Macaca mulatta Solute carrier family 24 member 2 (SLC24A2) [F7BL02]

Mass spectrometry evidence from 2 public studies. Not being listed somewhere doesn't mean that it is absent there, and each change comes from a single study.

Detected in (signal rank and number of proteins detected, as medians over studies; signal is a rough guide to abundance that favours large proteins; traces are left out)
primary visual cortex: no. 590 of 1200 (1 study)
hypothalamus: no. 1700 of 6100 (1 study)
superior temporal gyrus: no. 1900 of 6000 (1 study)